== Cyanobacterial aminoacyl-tRNA synthetase CAAD domain-containing protein (CHLRE_05g233950v5) in Chlamydomonas reinhardtii ==

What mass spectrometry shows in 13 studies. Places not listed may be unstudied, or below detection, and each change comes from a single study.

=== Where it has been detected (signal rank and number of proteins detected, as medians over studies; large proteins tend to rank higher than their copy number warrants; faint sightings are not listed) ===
cultured cells: rank 630 of 2600 (11 studies, middle half 580 to 1100)

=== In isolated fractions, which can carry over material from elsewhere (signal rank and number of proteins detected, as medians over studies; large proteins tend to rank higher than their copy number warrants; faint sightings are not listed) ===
cultured cells, thylakoid membranes: rank 170 of 1300 (1 study)
cultured cells, thylakoids: rank 330 of 2200 (1 study)